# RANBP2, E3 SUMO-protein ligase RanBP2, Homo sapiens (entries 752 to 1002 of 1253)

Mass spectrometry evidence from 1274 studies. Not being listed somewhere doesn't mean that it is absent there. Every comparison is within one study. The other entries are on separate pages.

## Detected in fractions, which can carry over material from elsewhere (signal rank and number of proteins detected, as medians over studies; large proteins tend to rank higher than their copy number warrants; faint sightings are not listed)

HEK293 cells, Sarkosyl-soluble fraction  #140 of 3300 (1 study)
fibroblasts, organelles (Homo sapiens with Murine respirovirus)  #210 of 6700 (1 study)
MIA PaCa-2 cells, culture medium  #150 of 2500 (1 study)
liver, RIPA-soluble fraction  #140 of 2200 (1 study)
RPE1 cells, DNA-protein cross-links  #150 of 2200 (1 study)
liver, RIPA-insoluble fraction  #140 of 1600 (1 study)
HCT116 cells, nucleus  #200 of 3100 (4 studies, 16 to 450)
HBEC34-KT cells, culture medium  #260 of 5000 (1 study)
HEK293T cells, microsomes  #300 of 6400 (1 study)
T47D cells, mitochondria  #170 of 2100 (1 study)
MCF-12F cells, mitochondria  #180 of 2100 (1 study)
MDA-MB-231 cells, mitochondria  #190 of 2100 (1 study)
fibroblasts, cytosol  #330 of 6100 (1 study)
K562 cells, lysosomal insoluble fraction  #290 of 3600 (1 study)
HAP1 cells, nucleus  #240 of 2400 (1 study)
U2OS cells, microtubule-enriched residue  #260 of 2800 (1 study)
ARH-77 cells, cell surface  #240 of 2500 (1 study)
HEK293T cells, REEP5-positive ER membrane vesicles  #300 of 3700 (1 study)
H1299 cells, nuclear inclusions  #290 of 3300 (1 study)
HS-5 cells, culture medium  #220 of 1900 (1 study)
RS4;11 cells, cell surface  #260 of 2600 (1 study)
HEK293 cells, polysome fractions 11-20  #250 of 2300 (1 study)
kidney organoids, cellular fraction  #340 of 4100 (1 study)
fibroblasts, cytosol (Homo sapiens with Murine respirovirus)  #400 of 5900 (1 study)
SU-DHL-5 cells, chromatin  #320 of 3400 (1 study)
K562 cells, lysosomes  #350 of 3700 (1 study)
HEK293 cells, polysome fractions 9-10  #310 of 2900 (1 study)
L363 cells, cell surface  #320 of 3000 (1 study)
BV-173 cells, cell surface  #300 of 2500 (1 study)
PNT2 cells, membranes  #350 of 3000 (1 study)
HCT116 cells, cytoplasm  #380 of 3200 (1 study)
SEM cells, cell surface  #320 of 2400 (1 study)
HEK293T cells, FUS droplets  #330 of 2400 (1 study)
engineered vascular tissue, ECM-enriched extract (guanidine)  #600 of 7800 (1 study)
naive pluripotent stem cells, chromatin  #510 of 5600 (1 study)
HEK293F cells, nucleus  #500 of 5100 (1 study)
foreskin fibroblasts, nucleus  #470 of 4500 (1 study)
HEK293 cells, nucleoplasm  #430 of 3700 (2 studies, 140 to 720)
iPSC-derived cortical neurons, insoluble fraction  #410 of 3200 (1 study)
BEL-1 cells, cell surface  #350 of 2300 (1 study)
HEK293 cells, mitochondria  #530 of 5200 (4 studies, 200 to 1500)
angular gyrus, sarkosyl-insoluble fraction  #680 of 7500 (1 study)
EBV B lymphoblastoid cells, cell surface  #410 of 2700 (1 study)
fetal cortex cerebroids, insoluble extracellular matrix fraction  #400 of 2500 (1 study)
brain microvessels, microvessels  #330 of 1600 (1 study)
KOPN-8 cells, cell surface  #380 of 2100 (1 study)
RPMI 8226 cells, cell surface  #470 of 2900 (2 studies, 320 to 630)
TOM-1 cells, cell surface  #430 of 2300 (1 study)
U2OS cells, chromatin  #500 of 3100 (1 study)
SK-BR-3 cells, membranes  #460 of 2500 (1 study)
iPSC-derived motor neurons, synaptosomes  #540 of 3300 (1 study)
pancreatic cancer cell lines, culture medium  #620 of 4100 (1 study)
lung cancer cell lines, culture medium  #640 of 4100 (1 study)
SUP-B15 cells, cell surface  #490 of 2300 (1 study)
REH cells, cell surface  #490 of 2300 (1 study)
cancer-associated fibroblasts, culture medium  #670 of 4100 (1 study)
colorectal cancer cell lines, culture medium  #710 of 4100 (1 study)
rhabdomyosarcoma cells, membranes  #740 of 4500 (1 study)
AMO-1 cells, cell surface  #610 of 3000 (2 studies, 300 to 920)
kidney organoids, extracellular matrix  #700 of 3500 (1 study)
PC-3 cells, extracellular vesicles  #720 of 3600 (1 study)
HEK293T cells, lysosomes  #640 of 2700 (1 study)
HF-TERT fibroblasts, cell surface (Homo sapiens with human cytomegalovirus)  #510 of 1700 (1 study)
glioblastoma cells, mitochondria-associated membranes  #1100 of 7500 (1 study)
platelets, secretome  #560 of 1900 (1 study)
U2OS cells, nucleus  #740 of 3100 (1 study)
HCT116 cells, membranes  #740 of 3100 (2 studies, 430 to 1100)
HEK293 cells, exported nanoparticle-condensate complexes  #680 of 2500 (1 study)
MEG-01 cells, secretome  #680 of 2300 (1 study)
LNCaP cells, extracellular vesicles  #870 of 3800 (1 study)
BEAS-2B cells, nucleus  #880 of 3600 (1 study)
N/TERT keratinocytes, cell surface  #790 of 2800 (1 study)
MDA-MB-231 cells, nucleus  #1000 of 4600 (1 study)
cerebral cortex, microvessels  #1200 of 6100 (1 study)
NCCIT cells, membranes  #950 of 3400 (1 study)
BLaER1 cells, chromatin  #1200 of 4800 (1 study)
HEK293F cells, microsomes  #1000 of 3500 (1 study)
engineered vascular tissue, soluble extract  #1600 of 8100 (1 study)
HEK293 cells, soluble fraction  #1100 of 4300 (1 study)
16HBE14o- cells, microvesicles  #1100 of 3800 (1 study)
Jurkat cells, extracellular vesicles  #1300 of 4600 (1 study)
IMR-90 cells, insoluble fraction  #1700 of 7300 (1 study)
iPSC-derived cardiac fibroblast matrix, decellularized extracellular matrix  #1600 of 5700 (1 study)
LAPC-4 cells, extracellular vesicles  #1700 of 5600 (1 study)

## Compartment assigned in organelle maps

nucleus  NCI-H1975 cells, NCI-H727 cells, U2OS cells, liver, SGBS adipocytes, SGBS preadipocytes, HCT116 cells
nucleus, including speckles  HCC827 cells, MCF7 cells, NCI-H322 cells, U251 cells
chromatin  CFBE41o- cells, A549 cells

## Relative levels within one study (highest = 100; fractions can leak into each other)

induced pluripotent stem cells 100, embryoid bodies 86, foreskin fibroblasts 56
RS4;11 cells cell surface 100, SEM cells cell surface 75, BV-173 cells cell surface 74, TOM-1 cells cell surface 59, down to REH cells cell surface 46
embryonic stem cells 100, 2102Ep cells 64, foreskin fibroblasts 20
PNT2 cells membranes 100, SK-BR-3 cells membranes 85, Caco-2 cells membranes 29
induced pluripotent stem cells 100, iPSC-derived endothelial cells 33, HUVEC 31
fractions of trophectoderm stem cells: whole 100, nanovesicles 73
PANC-1 cells 100, PANC-1 and stellate cell co-culture 81, pancreatic stellate cells 30
fractions of MDA-MB-231 cells: small extracellular vesicles 100, large extracellular vesicles 51, blebbisomes 49, motile vesicles 30

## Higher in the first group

colorectal cancer tumor vs adjacent normal tissue [colon tissue from colorectal cancer patients]: 1.5-fold (n=45)
colorectal adenocarcinoma vs matched benign colonic mucosa [colorectal adenocarcinoma tissue of colorectal cancer patients vs colonic mucosa of colorectal cancer patients]: 1.6-fold (n=15)
iPSC 201B7 vs parental dermal fibroblasts [human induced pluripotent stem cells 201B7 vs human dermal fibroblasts HDF1388 in culture]: 1.6-fold (n=3)
JC polyomavirus infection (day 14) vs mock infection [small extracellular vesicles from the supernatant of human iPSC-derived astrocytes]: 4.1-fold (n=4)
JC polyomavirus infection (day 21) vs mock infection [small extracellular vesicles from the supernatant of human iPSC-derived astrocytes]: 14-fold (n=4)
pro-fibrotic conditions (no bFGF, higher seeding density) vs control (bFGF) [decellularized extracellular matrix deposited by iPSC-derived cardiac fibroblasts]: 2.1-fold (n=3)
hepatocellular carcinoma tumor vs adjacent non-tumor tissue [liver tissue from patients with hepatocellular carcinoma]: 2.7-fold (n=124)
radioresistant vs parental (radiosensitive) [human MDA-MB-231 triple-negative breast cancer cells]: 1.6-fold (n=3)
acinar cell carcinoma vs normal [formalin-fixed paraffin-embedded pancreas tissue from people]: 1.9-fold (n=9)
500 nM brequinar (7 days) vs DMSO [human PaTu-8902 pancreatic cancer cells]: 1.3-fold (n=3)
5 uM brequinar (7 days) vs DMSO [human PaTu-8902 pancreatic cancer cells]: 1.4-fold (n=3)
late-stage vs early-stage model [bioprinted 3D vascularized placenta barrier tissue models made from primary human trophoblasts and stroma cells]: 1.6-fold (n=3)
oxaliplatin vs untreated, both with scramble siRNA [human SW620 colorectal cancer cells]: 2.1-fold (n=3)
oxaliplatin vs untreated, both with OGT knockdown [human SW620 colorectal cancer cells]: 2.1-fold (n=3)
TNF plus cycloheximide (24 h) vs before treatment [culture supernatant of human THP-1 cells]: 3.5-fold (n=4)
TNF plus Smac mimetic plus IDN-6556 (7 h) vs untreated [culture supernatant of human U937 cells]: 4.6-fold (n=4)

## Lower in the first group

6-thioguanine vs untreated, in parental cells [human A375 melanoma cells]: 2.1-fold (n=3, technical repeats)
osteogenic induction for 14 days vs growth medium (day 0), mock control cells [human ASC/TERT1 adipose-derived mesenchymal stem cells carrying an empty vector]: 1.6-fold (n=3)
EBV infection (28 days) vs uninfected [primary B cells isolated from human peripheral blood and cultured]: 1.3-fold (n=3)
day 25 vs day 0 of differentiation [human cerebral organoids derived from stem cells]: 1.3-fold (n=4)
day 43 vs day 0 of differentiation [human cerebral organoids derived from stem cells]: 1.7-fold (n=4)
day 70 vs day 0 of differentiation [human cerebral organoids derived from stem cells]: 2.1-fold (n=4)
day 120 vs day 0 of differentiation [human cerebral organoids derived from stem cells]: 2.2-fold (n=4)
cortical organoids (IDMA medium) vs undifferentiated iPSCs [10-week cortical organoids differentiated from human induced pluripotent stem cells vs human induced pluripotent stem cells (UCLiOO017-A-1 line)]: 3.2-fold (n=3)
cortical organoids (BrainPhys medium) vs undifferentiated iPSCs [10-week cortical organoids differentiated from human induced pluripotent stem cells vs human induced pluripotent stem cells (UCLiOO017-A-1 line)]: 4.5-fold (n=3)
menadione vs untreated [human DU145 prostate cancer cells]: 1.7-fold (n=4)
eosinophilic esophagitis vs healthy control [esophageal epithelial biopsies from adults]: 1.9-fold (n=10)
neoplastic parenchyma vs histologically healthy acinar parenchyma [microdissected parenchymal regions of pancreas from pancreatic ductal adenocarcinoma patients]: 1.5-fold (n=9)
cysteine-free medium vs complete medium (24 h) [human HEK293T cells]: 1.7-fold (n=4)
day 12 of hepatogenic differentiation vs day 0 undifferentiated [human induced pluripotent stem cells undergoing hepatogenic differentiation]: 2.3-fold (n=4)
day 12 of HC3X differentiation vs day 0 undifferentiated [human induced pluripotent stem cells undergoing hepatogenic differentiation]: 2.5-fold (n=4)
day 20 of HC3X differentiation vs day 0 undifferentiated [human induced pluripotent stem cells undergoing hepatogenic differentiation]: 2.2-fold (n=4)
ionizing radiation-induced senescence vs proliferating cells [human hTERT RPE-1 retinal pigment epithelial cells]: 2-fold (n=4)
day 7 vs day 0 of differentiation [human imBMEP-A immortalized bone marrow erythroid progenitor cells]: 1.5-fold (n=8)
induced hepatocytes vs iPSCs, both control [induced hepatocytes differentiated from human iPSCs in culture vs human induced pluripotent stem cells]: 1.8-fold (n=5)
Ngn2-induced neurons (18 days) vs hiPSCs [human hiPSC-derived Ngn2-induced neurons vs human hiPSCs]: 2.3-fold (n=2)
day 1 vs day 0 of neuronal differentiation [H9 human embryonic stem cells differentiating into induced neurons by NGN2 induction]: 1.6-fold (n=2)
day 2 vs day 0 of neuronal differentiation [H9 human embryonic stem cells differentiating into induced neurons by NGN2 induction]: 2-fold (n=2)
day 4 vs day 0 of neuronal differentiation [H9 human embryonic stem cells differentiating into induced neurons by NGN2 induction]: 2-fold (n=2)
day 6 vs day 0 of neuronal differentiation [H9 human embryonic stem cells differentiating into induced neurons by NGN2 induction]: 2-fold (n=2); this study has 3 more such comparisons
9 days of differentiation vs undifferentiated iPSCs [human iPSC-derived NGN2-induced glial-free excitatory neurons (igNeurons) differentiated from iPSCs]: 2.8-fold (n=3)
day 40 neurons vs undifferentiated iPSCs [human iPSC-derived NGN2-induced glial-free excitatory neurons (igNeurons) differentiated from iPSCs]: 6.3-fold (n=3)
day 7 of neuronal induction vs undifferentiated iPSCs [human iPSC-derived cells carrying doxycycline-inducible NGN2, cultured feeder-free]: 2.4-fold (n=3)
day 14 of neuronal induction vs undifferentiated iPSCs [human iPSC-derived cells carrying doxycycline-inducible NGN2, cultured feeder-free]: 3-fold (n=3)
day 60 vs day 5 of maturation, wild type [human iPSC-derived cardiomyocytes]: 4.6-fold (n=3)
day 60 vs day 5 of maturation, cTnC D65A mutant [human iPSC-derived cardiomyocytes]: 2.6-fold (n=3)
iPSC-derived endothelial cells (day 21) vs undifferentiated iPSCs [human iPSC-derived endothelial cells vs human induced pluripotent stem cells]: 2.5-fold (n=3)
day 17 of differentiation vs day 0 [human induced pluripotent stem cells differentiated into keratinocytes in culture]: 1.5-fold (n=5)
day 11 of differentiation vs day 0 iPSCs [human Ff-I01 iPSCs differentiated into hepatocyte-like cells in 2D culture]: 1.3-fold (n=3)
day 13 of differentiation vs day 0 iPSCs [human Ff-I01 iPSCs differentiated into hepatocyte-like cells in 2D culture]: 1.5-fold (n=3)
day 21 of differentiation vs day 0 iPSCs [human Ff-I01 iPSCs differentiated into hepatocyte-like cells in 2D culture]: 1.9-fold (n=3)
heat shock (0 h recovery) vs mock shock [NP-40-soluble proteins of human K562 cells]: 1.6-fold (n=3)
heat shock (1 h recovery) vs mock shock [NP-40-soluble proteins of human K562 cells]: 1.4-fold (n=3)
heat shock (2 h recovery) vs mock shock [NP-40-soluble proteins of human K562 cells]: 1.4-fold (n=3)
heat shock (3 h recovery) vs mock shock [NP-40-soluble proteins of human K562 cells]: 1.3-fold (n=3)
MYLIP knockdown vs non-targeting control [lysosomes isolated by Lyso-IP from human K562 CRISPRi cells (total lysosomal extract)]: 1.4-fold (n=3)
hepatocellular carcinoma vs intrahepatic cholangiocarcinoma on normal liver [fresh-frozen tumour tissue from patients with liver or bile duct cancers]: 3.2-fold (n=6)
day 15 of differentiation vs day 0, wild type [human LUHMES cells differentiated towards neurons in culture]: 1.6-fold (n=3)
fixed for 24 h (1) vs fresh [single human MDA cells]: 1.6-fold (n=19)
palbociclib (7 days) vs DMSO, in serum-containing medium [human MDA-MB-231 breast cancer cells]: 1.5-fold (n=2)
formalin-fixed paraffin-embedded vs fresh frozen preservation [WHO grade I meningioma tumour tissue from patients]: 1.7-fold (n=8)
M2a (M-CSF, then IL-4 and IL-13) vs M1 (GM-CSF, then LPS and IFN-γ) [primary human monocyte-derived macrophages differentiated in vitro from blood CD14+ monocytes]: 3.3-fold (n=4)
M2c (M-CSF, then IL-10) vs M1 (GM-CSF, then LPS and IFN-γ) [primary human monocyte-derived macrophages differentiated in vitro from blood CD14+ monocytes]: 2.7-fold (n=4)
day 21 neural stem cells vs day 0 iPSCs [3D neural stem cell spheroids derived from human SBAD2 iPSCs by neural induction vs human SBAD2 induced pluripotent stem cells]: 1.6-fold (n=5)
wheldone (1 µM, 24 h) vs DMSO [human OV231 ovarian cancer cells]: 1.8-fold (n=3)
PRLX-93936 (500 nM, 6 h) vs DMSO [human PANC-1 pancreatic cancer cells]: 1.9-fold (n=2)
PRLX-93936 (500 nM, 10 h) vs DMSO [human PANC-1 pancreatic cancer cells]: 2.4-fold (n=3)
day 8 vs day 0 of neuronal induction, 2D culture [human ReNcell neural stem cells differentiated into neurons]: 1.4-fold (n=2)
day 18 vs day 0 of neuronal induction, 2D culture [human ReNcell neural stem cells differentiated into neurons]: 1.7-fold (n=2)
day 8 vs day 0 of neuronal induction, 3D culture [human ReNcell neural stem cells differentiated into neurons]: 1.3-fold (n=2)
day 18 vs day 0 of neuronal induction, 3D culture [human ReNcell neural stem cells differentiated into neurons]: 1.4-fold (n=2)
6 h recovery vs no recovery after 1.75 mM formaldehyde, wild type [DNA-cross-linked proteins purified (PxP) from human RPE1 cells]: 4.1-fold (n=3)
ST8Sia2 siRNA silencing vs transfection reagent alone, both infected with T. cruzi [human SH-SY5Y neuroblastoma cells infected with Trypanosoma cruzi]: 1.8-fold (n=3)
reconditioning with whole blood vs decellularized [tissue-engineered human veins]: 1.5-fold (n=15)

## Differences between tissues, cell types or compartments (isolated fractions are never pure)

embryonal carcinoma cells vs foreskin fibroblasts [Homo sapiens]: 3.3-fold higher (n=3)
primary adipocytes vs stromal vascular fraction [Homo sapiens]: 1.9-fold lower (n=7)
nucleus vs cytosol, resting cells [Homo sapiens CD4+ T cells]: 6.8-fold higher (n=3)
isolated cerebral vessels vs bulk cortical tissue [cortical brain tissue of healthy adult humans]: 4-fold higher (n=4)
nucleus vs cytoplasm in mock-infected cells [Homo sapiens cultured cells]: 36-fold higher (n=4)
embryonic stem cells vs foreskin fibroblasts [Homo sapiens]: 5-fold higher (n=3)
fibroblasts vs embryonic stem cells [Homo sapiens]: 1.5-fold lower (n=3)
fibroblasts vs iPSCs [Homo sapiens]: 1.7-fold lower (n=3)
foreskin fibroblasts vs H9 embryonic stem cells [Homo sapiens]: 1.6-fold lower (n=3)
foreskin fibroblasts vs HS980 embryonic stem cells [Homo sapiens]: 1.7-fold lower (n=3)
nuclear vs cytoplasmic fraction, mock-infected [Homo sapiens foreskin fibroblasts]: 24-fold higher (n=3)
nuclear fraction vs cytoplasmic fraction [Homo sapiens HEK293F cells]: 11-fold higher (n=4)
Huh-7 Lunet hepatoma cells vs HEK293 cells [Homo sapiens]: 1.8-fold lower (n=4)
HUVECs vs iPSCs [Homo sapiens]: 2.9-fold lower (n=3)
neurites vs somata, wild-type ZNF804A [Homo sapiens iPSC-derived cortical neurons]: 2.3-fold lower (n=5)
liver sinusoidal endothelial cells vs hepatocytes [Homo sapiens]: 1.6-fold higher (n=3)
MCF-7 vs HEK293 cells [Homo sapiens]: 1.9-fold lower (n=3)
MoVes vs small EVs [extracellular vesicles from human MDA-MB-231 breast cancer cells]: 3.2-fold lower (n=3)
stroma vs tumor epithelium [Homo sapiens]: 4.5-fold lower (n=15)
PC3 vs 22RV1 cells, both vehicle controls in full medium [Homo sapiens]: 3.3-fold higher (n=2)
small membrane-bound remnants vs cell lysate [human SW620 colorectal cancer cells]: quantified only in SW620 lysate (n=3)

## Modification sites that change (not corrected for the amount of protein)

K1306 acetylation (P49792): HDAC3 knockout with catalytically inactive HDAC3 vs wild type [human HAP1 cells]: 1.5-fold higher (n=3)
K1350 acetylation (P49792): HDAC3 knockout with catalytically inactive HDAC3 vs wild type [human HAP1 cells]: 1.3-fold higher (n=3)
K1370 acetylation (P49792): HDAC3 knockout with catalytically inactive HDAC3 vs wild type [human HAP1 cells]: 1.7-fold higher (n=3)
K1371 acetylation (P49792): HDAC3 knockout with catalytically inactive HDAC3 vs wild type [human HAP1 cells]: 1.5-fold higher (n=3)
K1522 acetylation (P49792): HDAC3 knockout with catalytically inactive HDAC3 vs wild type [human HAP1 cells]: 1.6-fold higher (n=3)
K1585 acetylation (P49792): HDAC3 knockout with catalytically inactive HDAC3 vs wild type [human HAP1 cells]: 1.6-fold higher (n=3)
K1652 acetylation (P49792): HDAC3 knockout with catalytically inactive HDAC3 vs wild type [human HAP1 cells]: 1.7-fold higher (n=3)
K1848 acetylation (P49792): HDAC3 knockout with catalytically inactive HDAC3 vs wild type [human HAP1 cells]: 1.5-fold higher (n=3)
K1851 acetylation (P49792): HDAC3 knockout with catalytically inactive HDAC3 vs wild type [human HAP1 cells]: 1.8-fold higher (n=3)
K1963 acetylation (P49792): HDAC3 knockout with catalytically inactive HDAC3 vs wild type [human HAP1 cells]: 2-fold higher (n=3)
K1977 acetylation (P49792): HDAC3 knockout with catalytically inactive HDAC3 vs wild type [human HAP1 cells]: 1.5-fold higher (n=3)
K1985 acetylation (P49792): HDAC3 knockout with catalytically inactive HDAC3 vs wild type [human HAP1 cells]: 1.6-fold higher (n=3)
K2165 acetylation (P49792): HDAC3 knockout with catalytically inactive HDAC3 vs wild type [human HAP1 cells]: 1.9-fold higher (n=3)
K2279 acetylation (P49792): KANSL2 knockout vs wild type [human JJN3 multiple myeloma cells]: 2.1-fold higher (n=4)
K2433 acetylation (P49792): HDAC3 knockout with catalytically inactive HDAC3 vs wild type [human HAP1 cells]: 1.3-fold higher (n=3)
K28 acetylation (P49792): HDAC3 knockout with catalytically inactive HDAC3 vs wild type [human HAP1 cells]: 1.7-fold higher (n=3)
K794 acetylation (P49792): HDAC3 knockout with catalytically inactive HDAC3 vs wild type [human HAP1 cells]: 1.3-fold higher (n=3)
S1110 phosphorylation (P49792): 10% serum (10 min) vs untreated [human DLD-1 cells]: 1.6-fold lower (n=4)
S1110 phosphorylation (P49792): 10% serum (10 min) vs untreated [human ML-1 cells]: 1.7-fold higher (n=4)
S1160 phosphorylation (P49792): monkeypox virus infection (12 h) vs mock [human foreskin fibroblast HFF-1 cells]: 1.8-fold lower (n=5)
S1160 phosphorylation (P49792): monkeypox virus infection (24 h) vs mock [human foreskin fibroblast HFF-1 cells]: 1.8-fold lower (n=5)
S1160 phosphorylation (P49792): cardiac progenitor cell EVs (30 min) vs PBS [human HMEC-1 microvascular endothelial cells]: 1.7-fold higher (n=3)
S1160 phosphorylation (P49792): FGF4 (1 h) vs untreated [human MCF-7 breast cancer cells]: 1.7-fold lower (n=3)
S1160 phosphorylation (P49792): lapatinib (24 h) vs DMSO [human OE19 oesophageal adenocarcinoma cells]: 1.6-fold higher (n=3)
S1160 phosphorylation (P49792): cisplatin for 24 h vs untreated, V5-CT45 cells [human OVCAR5 ovarian cancer cells]: 2.3-fold higher (n=4)
S1160 phosphorylation (P49792): MRTX1257 (72 h) vs DMSO [human SW837 colorectal cancer cells]: 1.9-fold lower (n=4)
S128 phosphorylation (P49792): 30 min anti-IgM stimulation vs unstimulated, both with DMSO solvent [human BL-2 Burkitt lymphoma cells]: 1.7-fold lower (n=2)
S128 phosphorylation (P49792): DYRK1A(WT)-SFB overexpression vs parental [human RPE-1 retinal pigment epithelial cells]: 1.9-fold lower (n=4)
S128 phosphorylation (P49792): kinase-dead DYRK1A(K188R)-SFB vs wild-type DYRK1A-SFB overexpression [human RPE-1 retinal pigment epithelial cells]: 2-fold higher (n=4)
S128 phosphorylation (P49792): 8 days vs 0 min of differentiation [human pluripotent stem cells differentiating into cerebral organoids]: 1.4-fold lower (n=4)
S1328 phosphorylation (P49792): vvDD-IL2 vaccinia virus infection vs mock [human PANC-1 pancreatic carcinoma cells]: 5.5-fold higher (n=4)
S1400 phosphorylation (P49792): 10% serum (10 min) vs untreated [human cardiac myocytes (HCM) in culture]: 180-fold higher (n=4)
S1400 phosphorylation (P49792): USP7 inhibitor (2 h) vs untreated [human retinal pigment epithelial cells]: 1.4-fold lower (n=3)
S1400 phosphorylation (P49792): USP7 inhibitor (4 h) vs untreated [human retinal pigment epithelial cells]: 1.8-fold lower (n=2)
S1400 phosphorylation (P49792): okadaic acid vs untreated [human retinal pigment epithelial cells]: 1.4-fold lower (n=3)
S1400 phosphorylation (P49792): MRTX1257 (72 h) vs DMSO [human SW837 colorectal cancer cells]: 1.5-fold lower (n=4)
S1422 phosphorylation (P49792): copanlisib (24 h) vs vehicle control (24 h) [human pancreatic ductal adenocarcinoma cells]: 2.4-fold lower (n=3)
S1422 phosphorylation (P49792): copanlisib plus subasumstat (24 h) vs vehicle control (24 h) [human pancreatic ductal adenocarcinoma cells]: 2.2-fold lower (n=3)
S1443 phosphorylation (P49792): vincristine vs untreated [human BE(2)-C MYCN-amplified neuroblastoma cells]: 2.3-fold higher (n=3)
S1456 phosphorylation (P49792): 30 min anti-IgM stimulation vs unstimulated, both with DMSO solvent [human BL-2 Burkitt lymphoma cells]: 1.7-fold lower (n=2)
S1456 phosphorylation (P49792): 10% serum (10 min) vs untreated [human BT-474 cells]: 2-fold lower (n=4)
S1456 phosphorylation (P49792): activation for 6 h vs unstimulated [human Jurkat T cells]: 2.6-fold lower (n=3)
S1456 phosphorylation (P49792): activation for 18 h vs unstimulated [human Jurkat T cells]: 2.1-fold lower (n=3)
S1456 phosphorylation (P49792): cisplatin for 24 h vs untreated, V5 control cells [human OVCAR5 ovarian cancer cells]: 2.4-fold lower (n=4)
S1456 phosphorylation (P49792): cisplatin for 24 h vs untreated, V5-CT45 cells [human OVCAR5 ovarian cancer cells]: 3.2-fold lower (n=4)
S1456 phosphorylation (P49792): okadaic acid vs untreated [human retinal pigment epithelial cells]: 1.3-fold higher (n=3)
S1456 phosphorylation (P49792): soluble Siglec-9 glycopolypeptide vs vehicle, both with LPS for 5 min [CMAS knockout THP-1 macrophages stimulated with LPS]: 1.6-fold lower (n=3)
S1456 phosphorylation (P49792): lipid-tethered Siglec-9 glycopolypeptide vs vehicle, both with LPS for 5 min [CMAS knockout THP-1 macrophages stimulated with LPS]: 1.8-fold lower (n=3)
S1456 phosphorylation (P49792): DYRK1A knockdown (doxycycline 72 h) vs same cells without doxycycline [human U251 glioblastoma cells carrying doxycycline-inducible shRNA]: 2-fold lower (n=4)
S1509 phosphorylation (P49792): 30 min anti-IgM stimulation vs unstimulated, both with DMSO solvent [human BL-2 Burkitt lymphoma cells]: 1.8-fold higher (n=2)
S1509 phosphorylation (P49792): 10% serum (10 min) vs untreated [human cardiac myocytes (HCM) in culture]: 2.1-fold higher (n=4)
S1509 phosphorylation (P49792): prostaglandin E2 vs untreated [human primary CD8+ T cells]: 2.6-fold higher (n=5)
S1509 phosphorylation (P49792): 10% serum (10 min) vs untreated [human HaCaT cells]: 11-fold higher (n=4)
S1509 phosphorylation (P49792): Salmonella infection (30 min) vs uninfected [human HCT116 cells]: 4.5-fold higher (n=3)
S1509 phosphorylation (P49792): Salmonella infection for 2 h vs 30 min [human HCT116 cells]: 3.3-fold lower (n=3)
S1509 phosphorylation (P49792): 10% serum (10 min) vs untreated [human MIA PaCa-2 cells]: 4.2-fold higher (n=4)
S1509 phosphorylation (P49792): z-VAD-FMK added to carfilzomib vs carfilzomib alone [human MM.1S multiple myeloma cells]: 2-fold higher (n=3)
S1509 phosphorylation (P49792): cisplatin for 24 h vs untreated, V5-CT45 cells [human OVCAR5 ovarian cancer cells]: 2.8-fold lower (n=4)
S1509 phosphorylation (P49792): vvDD-IL2 vaccinia virus infection vs mock [human PANC-1 pancreatic carcinoma cells]: 1.5-fold lower (n=4)
S1509 phosphorylation (P49792): USP7 inhibitor (2 h) vs untreated [human retinal pigment epithelial cells]: 1.5-fold higher (n=3)
S1509 phosphorylation (P49792): USP7 inhibitor (4 h) vs untreated [human retinal pigment epithelial cells]: 1.7-fold higher (n=2)